## Whole-cell proteome of engineered Saccharomyces cerevisiae strain MIA-B-0 (CEN.PK2-1C background) (rows 1–285 of 2282)

Baker's yeast is being engineered to make catharanthine and vindoline, the two plant monoterpene indole alkaloids that are chemically coupled to give the anti-cancer drug vinblastine. MIA-B-0 is one strain in this series, all of which were built from the laboratory strain CEN.PK2-1C by CRISPR-based genome editing. Cells were grown for two days in synthetic complete or rich glucose medium, then pelleted, lysed and digested for label-free shotgun proteomics of the whole-cell protein content.

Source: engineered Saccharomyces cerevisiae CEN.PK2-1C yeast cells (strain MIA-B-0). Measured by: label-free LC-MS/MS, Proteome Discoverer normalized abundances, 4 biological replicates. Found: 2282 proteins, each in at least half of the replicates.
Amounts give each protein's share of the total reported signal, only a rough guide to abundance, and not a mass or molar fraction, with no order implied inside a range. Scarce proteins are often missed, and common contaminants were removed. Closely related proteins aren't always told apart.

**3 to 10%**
- PGK1 Phosphoglycerate kinase

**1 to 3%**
- CDC19 Pyruvate kinase 1
- ENO1 Enolase 1
- ENO2 Enolase 2
- FBA1 Fructose-bisphosphate aldolase
- GPM1 Phosphoglycerate mutase 1
- HSP104 Heat shock protein 104
- HSP12 12 kDa heat shock protein
- HSP26 Heat shock protein 26
- PDC1 Pyruvate decarboxylase isozyme 1
- TDH1 Glyceraldehyde-3-phosphate dehydrogenase 1
- TDH3 Glyceraldehyde-3-phosphate dehydrogenase 3
- TEF1 Elongation factor 1-alpha
- TPI1 Triosephosphate isomerase

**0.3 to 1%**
- ACC1 Acetyl-CoA carboxylase
- ACO1 Aconitate hydratase, mitochondrial
- ACT1 Actin
- ADH4 Alcohol dehydrogenase 4
- AHP1 Peroxiredoxin AHP1
- ALD4 Potassium-activated aldehyde dehydrogenase, mitochondrial
- ALD6 Magnesium-activated aldehyde dehydrogenase, cytosolic
- ARG1 Argininosuccinate synthase
- ASC1 Small ribosomal subunit protein RACK1
- ATP1 ATP synthase subunit alpha, mitochondrial
- ATP2 ATP synthase subunit beta, mitochondrial
- CDC48 Cell division control protein 48
- CIT1 Citrate synthase, mitochondrial
- CPR1 Peptidyl-prolyl cis-trans isomerase
- DHH1 ATP-dependent RNA helicase DHH1
- EFT1 Elongation factor 2
- HSP60 Heat shock protein 60, mitochondrial
- HSP78 Heat shock protein 78, mitochondrial
- ICL1 Isocitrate lyase
- ILV5 Ketol-acid reductoisomerase, mitochondrial
- IPP1 Inorganic pyrophosphatase
- MDH1 Malate dehydrogenase, mitochondrial
- MLS1 Malate synthase 1
- PET9 ADP,ATP carrier protein 2
- PFK1 ATP-dependent 6-phosphofructokinase subunit alpha
- PGI1 Glucose-6-phosphate isomerase
- PIL1 Sphingolipid long chain base-responsive protein PIL1
- POR1 Non-selective voltage-gated ion channel 1
- PRB1 Cerevisin
- QCR2 Cytochrome b-c1 complex subunit 2, mitochondrial
- RPS3 Small ribosomal subunit protein uS3
- RPS6B Small ribosomal subunit protein eS6B
- SHM2 Serine hydroxymethyltransferase, cytosolic
- SSA1 Heat shock protein SSA1
- SSC1 Import motor subunit, mitochondrial
- SSE1 Heat shock protein homolog SSE1
- STI1 Heat shock protein STI1
- TAL1 Transaldolase
- TSA1 Peroxiredoxin TSA1
- ZEO1 Protein ZEO1

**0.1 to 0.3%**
- AAT2 Aspartate aminotransferase, cytoplasmic
- ABP1 Actin-binding protein
- ACH1 Acetyl-CoA hydrolase
- ACS1 Acetyl-coenzyme A synthetase 1
- ADE1 Phosphoribosylaminoimidazole-succinocarboxamide synthase
- ADE17 Bifunctional purine biosynthesis protein ADE17
- ADE2 Phosphoribosylaminoimidazole carboxylase
- ADE3 C-1-tetrahydrofolate synthase, cytoplasmic
- ADE57 Bifunctional purine biosynthetic protein ADE5,7
- ADE6 Phosphoribosylformylglycinamidine synthase
- ADH1 Alcohol dehydrogenase 1
- ADK1 Adenylate kinase
- APE2 Aminopeptidase 2, mitochondrial
- ARG5,6 Protein ARG5,6, mitochondrial
- ATP3 ATP synthase subunit gamma, mitochondrial
- ATP5 ATP synthase subunit 5, mitochondrial
- ATP7 ATP synthase subunit d, mitochondrial
- BFR1 Nuclear segregation protein BFR1
- BGL2 Glucan 1,3-beta-glucosidase
- BMH1 Protein BMH1
- CHC1 Clathrin heavy chain
- COF1 Cofilin
- COR1 Cytochrome b-c1 complex subunit 1, mitochondrial
- CYS3 Cystathionine gamma-lyase
- CYS4 Cystathionine beta-synthase
- DAK1 Dihydroxyacetone kinase 1
- EFB1 Elongation factor 1-beta
- EGD2 Nascent polypeptide-associated complex subunit alpha
- EIS1 Eisosome protein 1
- ERG10 Acetyl-CoA acetyltransferase
- ERG13 Hydroxymethylglutaryl-CoA synthase
- ETR1 Enoyl-[acyl-carrier-protein] reductase, mitochondrial
- FAS1 Fatty acid synthase subunit beta
- FAS2 Fatty acid synthase subunit alpha
- FPR1 FK506-binding protein 1
- FUM1 Fumarate hydratase, mitochondrial
- gag Major capsid protein
- GLK1 Glucokinase-1
- GND1 6-phosphogluconate dehydrogenase, decarboxylating 1
- GPD1 Glycerol-3-phosphate dehydrogenase [NAD(+)] 1
- GPH1 Glycogen phosphorylase
- GRE3 NADPH-dependent aldose reductase GRE3
- GRS1 Glycine--tRNA ligase 1, mitochondrial
- GRX2 Glutaredoxin-2
- GUS1 Glutamate--tRNA ligase, cytoplasmic
- GVP36 Protein GVP36
- HHF1 Histone H4
- HIS4 Histidine biosynthesis trifunctional protein
- HOM6 Homoserine dehydrogenase
- HSC82 ATP-dependent molecular chaperone HSC82
- HSP10 10 kDa heat shock protein, mitochondrial
- HSP82 ATP-dependent molecular chaperone HSP82
- HTA2 Histone H2A.2
- HXK1 Hexokinase-1
- HXK2 Hexokinase-2
- HYP2 Eukaryotic translation initiation factor 5A-1
- IDH1 Isocitrate dehydrogenase [NAD] subunit 1, mitochondrial
- IDH2 Isocitrate dehydrogenase [NAD] subunit 2, mitochondrial
- KAR2 Endoplasmic reticulum chaperone BiP
- KGD1 2-oxoglutarate dehydrogenase, mitochondrial
- LAT1 Dihydrolipoyllysine-residue acetyltransferase component of pyruvate dehydrogenase complex, mitochondrial
- LPD1 Dihydrolipoyl dehydrogenase, mitochondrial
- LSP1 Sphingolipid long chain base-responsive protein LSP1
- LYS12 Homoisocitrate dehydrogenase, mitochondrial
- LYS9 Saccharopine dehydrogenase [NADP(+), L-glutamate-forming]
- MBF1 Multiprotein-bridging factor 1
- MET17 Homocysteine/cysteine synthase
- MET6 5-methyltetrahydropteroyltriglutamate--homocysteine methyltransferase
- MMF1 Protein MMF1, mitochondrial
- MRP8 Uncharacterized protein MRP8
- NDE1 External NADH-ubiquinone oxidoreductase 1, mitochondrial
- NHP2 H/ACA ribonucleoprotein complex subunit NHP2
- OLA1 Obg-like ATPase 1
- OM45 Mitochondrial outer membrane protein OM45
- OYE2 NADPH dehydrogenase 2
- PAB1 Polyadenylate-binding protein, cytoplasmic and nuclear
- PAN1 Actin cytoskeleton-regulatory complex protein PAN1
- PCK1 Phosphoenolpyruvate carboxykinase (ATP)
- PDI1 Protein disulfide-isomerase
- PET10 Protein PET10
- PFK2 ATP-dependent 6-phosphofructokinase subunit beta
- PGM2 Phosphoglucomutase 2
- PRO3 Pyrroline-5-carboxylate reductase
- PRX1 Peroxiredoxin PRX1, mitochondrial
- PSA1 Mannose-1-phosphate guanyltransferase
- QCR7 Cytochrome b-c1 complex subunit 7, mitochondrial
- RIB5 Riboflavin synthase
- RPL10 Large ribosomal subunit protein uL16
- RPL11B Large ribosomal subunit protein uL5B
- RPL12A Large ribosomal subunit protein uL11A
- RPL18A Large ribosomal subunit protein eL18A
- RPL19B Large ribosomal subunit protein eL19
- RPL20B Large ribosomal subunit protein eL20B
- RPL23A Large ribosomal subunit protein uL14A
- RPL25 Large ribosomal subunit protein uL23
- RPL2B Large ribosomal subunit protein uL2B
- RPL3 Large ribosomal subunit protein uL3
- RPL32 Large ribosomal subunit protein eL32
- RPL34B Large ribosomal subunit protein eL34B
- RPL35B Large ribosomal subunit protein uL29B
- RPL38 Large ribosomal subunit protein eL38
- RPL5 Large ribosomal subunit protein uL18
- RPL8A Large ribosomal subunit protein eL8A
- RPP0 Large ribosomal subunit protein uL10
- RPP1A Large ribosomal subunit protein P1A
- RPP2A Large ribosomal subunit protein P2A
- RPP2B Large ribosomal subunit protein P2B
- RPS11B Small ribosomal subunit protein uS17B
- RPS12 Small ribosomal subunit protein eS12
- RPS13 Small ribosomal subunit protein uS15
- RPS15 Small ribosomal subunit protein uS19
- RPS16B Small ribosomal subunit protein uS9B
- RPS17B Small ribosomal subunit protein eS17B
- RPS18A Small ribosomal subunit protein uS13A
- RPS19A Small ribosomal subunit protein eS19A
- RPS2 Small ribosomal subunit protein uS5
- RPS20 Small ribosomal subunit protein uS10
- RPS22B Small ribosomal subunit protein uS8B
- RPS23B Small ribosomal subunit protein uS12B
- RPS24A Small ribosomal subunit protein eS24A
- RPS27B Small ribosomal subunit protein eS27B
- RPS28A Small ribosomal subunit protein eS28A
- RPS31 Ubiquitin-ribosomal protein eS31 fusion protein
- RPS4A Small ribosomal subunit protein eS4A
- RPS5 Small ribosomal subunit protein uS7
- RPS7A Small ribosomal subunit protein eS7A
- RPS8B Small ribosomal subunit protein eS8B
- RTC3 Restriction of telomere capping protein 3
- SAH1 Adenosylhomocysteinase
- SCP160 Protein SCP160
- SDH1 Succinate dehydrogenase [ubiquinone] flavoprotein subunit, mitochondrial
- SEC53 Phosphomannomutase
- SHM1 Serine hydroxymethyltransferase, mitochondrial
- SIS1 Protein SIS1
- SKI8 Antiviral protein SKI8
- SNO4 Probable glutathione-independent glyoxalase SNO4
- SOD1 Superoxide dismutase [Cu-Zn]
- SSA2 Heat shock protein SSA2
- SSZ1 Ribosome-associated complex subunit SSZ1
- STM1 Suppressor protein STM1
- SUB2 ATP-dependent RNA helicase SUB2
- TIF1 ATP-dependent RNA helicase eIF4A
- TIM13 Mitochondrial import inner membrane translocase subunit TIM13
- TKL1 Transketolase 1
- TMA19 Translationally-controlled tumor protein homolog
- TPM1 Tropomyosin-1
- TSL1 Trehalose synthase complex regulatory subunit TSL1
- VMA1 V-type proton ATPase catalytic subunit A
- VMA2 V-type proton ATPase subunit B
- WTM1 Transcriptional modulator WTM1
- YDL124W NADPH-dependent alpha-keto amide reductase
- YEF3 Elongation factor 3A
- YGP1 Protein YGP1
- YHB1 Flavohemoprotein
- YJR096W Uncharacterized oxidoreductase YJR096W
- YML6 Large ribosomal subunit protein uL4m
- YNK1 Nucleoside diphosphate kinase
- YNR034W-A Uncharacterized protein YNR034W-A
- YPR127W Putative pyridoxal reductase
- ZWF1 Glucose-6-phosphate 1-dehydrogenase

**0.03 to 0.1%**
- ABF2 ARS-binding factor 2, mitochondrial
- ACS2 Acetyl-coenzyme A synthetase 2
- ADE13 Adenylosuccinate lyase
- ALA1 Alanine--tRNA ligase, mitochondrial
- ARG7 Arginine biosynthesis bifunctional protein ArgJ, mitochondrial
- ARG8 Acetylornithine aminotransferase, mitochondrial
- ATP14 ATP synthase subunit H, mitochondrial
- ATP4 ATP synthase subunit 4, mitochondrial
- BCY1 cAMP-dependent protein kinase regulatory subunit
- CDC60 Leucine--tRNA ligase, cytoplasmic
- CMD1 Calmodulin
- COX4 Cytochrome c oxidase subunit 4, mitochondrial
- COX6 Cytochrome c oxidase subunit 6, mitochondrial
- CYB2 L-lactate dehydrogenase (cytochrome)
- DDR48 Stress protein DDR48
- DPS1 Aspartate--tRNA ligase, cytoplasmic
- DUG1 Cys-Gly metallodipeptidase DUG1
- EHT1 Medium-chain fatty acid ethyl ester synthase/esterase 2
- ERG20 Farnesyl pyrophosphate synthase
- GDH1 NADP-specific glutamate dehydrogenase 1
- GRX1 Glutaredoxin-1
- GUT2 Glycerol-3-phosphate dehydrogenase, mitochondrial
- HBT1 Protein HBT1
- HOM2 Aspartate-semialdehyde dehydrogenase
- IDP1 Isocitrate dehydrogenase [NADP], mitochondrial
- ILV2 Acetolactate synthase catalytic subunit, mitochondrial
- INH1 F(1)-ATPase inhibitor IF(1), mitochondrial
- KGD2 Dihydrolipoyllysine-residue succinyltransferase component of 2-oxoglutarate dehydrogenase complex, mitochondrial
- KRS1 Lysine--tRNA ligase, cytoplasmic
- LAP3 Cysteine proteinase 1, mitochondrial
- LEU4 2-isopropylmalate synthase
- LSC1 Succinate--CoA ligase [ADP-forming] subunit alpha, mitochondrial
- LSC2 Succinate--CoA ligase [ADP-forming] subunit beta, mitochondrial
- LYS1 Saccharopine dehydrogenase [NAD(+), L-lysine-forming]
- MDH2 Malate dehydrogenase, cytoplasmic
- MSC1 Meiotic sister chromatid recombination protein 1
- NOP56 Nucleolar protein 56
- NOP58 Nucleolar protein 58
- PAA1 Polyamine N-acetyltransferase 1
- PDB1 Pyruvate dehydrogenase E1 component subunit beta, mitochondrial
- PDC5 Pyruvate decarboxylase isozyme 2
- PEP4 Saccharopepsin
- PST2 Protoplast secreted protein 2
- PUT2 Delta-1-pyrroline-5-carboxylate dehydrogenase, mitochondrial
- RNR4 Ribonucleoside-diphosphate reductase small chain 2
- RPG1 Eukaryotic translation initiation factor 3 subunit A
- RPL1A Large ribosomal subunit protein uL1A
- RPL27A Large ribosomal subunit protein eL27A
- RPL28 Large ribosomal subunit protein uL15
- RPT6 26S proteasome regulatory subunit 8 homolog
- RTN1 Reticulon-like protein 1
- SGT2 Small glutamine-rich tetratricopeptide repeat-containing protein 2
- SOD2 Superoxide dismutase [Mn], mitochondrial
- SSA4 Heat shock protein SSA4
- SSE2 Heat shock protein homolog SSE2
- TDH2 Glyceraldehyde-3-phosphate dehydrogenase 2
- TEF4 Elongation factor 1-gamma 2
- THR4 Threonine synthase
- TIF3 Eukaryotic translation initiation factor 4B
- TOM70 Mitochondrial import receptor subunit TOM70
- TUF1 Elongation factor Tu, mitochondrial
- UBA1 Ubiquitin-activating enzyme E1 1
- UGP1 UTP--glucose-1-phosphate uridylyltransferase
- URA2 Multifunctional protein URA2
- VAS1 Valine--tRNA ligase, mitochondrial
- VMA4 V-type proton ATPase subunit E
- VPS1 Vacuolar protein sorting-associated protein 1
- YHR020W Putative proline--tRNA ligase YHR020W
- YNL208W Uncharacterized protein YNL208W
- YRA1 RNA annealing protein YRA1
- ZPS1 Protein ZPS1

Glycolytic enzymes such as phosphoglycerate kinase, pyruvate kinase, enolase and GAPDH lead the list alongside elongation factor 1-alpha. The prominence of stress proteins HSP26, HSP12 and HSP104, together with the glyoxylate-cycle enzymes isocitrate lyase and malate synthase, suggests that after two days many cells had used up their glucose and moved past the diauxic shift.